CHK kinase-like domain-containing protein (C29F7.2), Caenorhabditis elegans

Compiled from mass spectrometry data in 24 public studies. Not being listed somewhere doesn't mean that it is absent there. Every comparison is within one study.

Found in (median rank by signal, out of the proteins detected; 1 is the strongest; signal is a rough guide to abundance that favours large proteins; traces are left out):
- young adult [#400 of 4900 (3 studies, 290 to 3500)]
- L4 larva [#560 of 1700 (1 study)]
- whole animal [#1100 of 4300 (3 studies, 1100 to 1200)]
- whole body [#1200 of 4900 (6 studies, 460 to 1700)]
- gonad [#1000 of 2500 (1 study)]
- embryo [#940 of 1900 (1 study)]
- larva [#1300 of 3300 (1 study)]
- dauer larva [#1500 of 3100 (1 study)]
- whole organism [#1900 of 4100 (6 studies, 580 to 2300)]
- adult worm [#1400 of 2100 (1 study)]

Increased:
- added Sip1 vs no added chaperone [insoluble fraction of lysate from non-synchronized hsp-17 deletion Caenorhabditis elegans heated at 37 °C]: 1.8-fold (n=4)
- metformin (100 mM) vs untreated, in wild-type worms [whole wild-type Caenorhabditis elegans worms grown on E. coli]: 1.6-fold (n=3)

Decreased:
- day 5 vs day 1 of adulthood, wild type [whole adult C. elegans worms]: 1.9-fold (n=4)
- day 15 vs day 1 of adulthood, wild type [whole adult C. elegans worms]: 1.7-fold (n=4)
- 200 µg/mL silica nanoparticles vs water mock control [whole 4-day-old adult Caenorhabditis elegans EG1285 unc-47p::GFP GABAergic reporter worms]: 1.7-fold (n=6)

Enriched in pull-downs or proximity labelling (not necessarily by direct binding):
- Sip1 pull-down vs pre-immune serum control, at 37 °C [antiserum co-immunoprecipitations from lysate of mixed-stage Caenorhabditis elegans worms]: 2.6-fold (n=3)
- Hsp16.2 pull-down vs pre-immune serum control, at 37 °C [antiserum co-immunoprecipitations from lysate of mixed-stage Caenorhabditis elegans worms]: 2.9-fold (n=3)

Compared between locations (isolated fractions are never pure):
- gonad vs intestine, single-worm tissue [Caenorhabditis elegans]: 3.9-fold higher (n=6)